# Fjoh_1007 (Band 7 protein) in Flavobacterium johnsoniae

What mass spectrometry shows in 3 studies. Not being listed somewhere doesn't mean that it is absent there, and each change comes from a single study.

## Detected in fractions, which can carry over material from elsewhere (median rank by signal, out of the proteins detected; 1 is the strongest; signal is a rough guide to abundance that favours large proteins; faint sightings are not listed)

cultured cells, membranes [rank 200 of 1700 (2 studies, 180 to 210)]
cultured cells, outer membrane [rank 320 of 1800 (1 study)]
cultured cells, soluble fraction [rank 700 of 2400 (1 study)]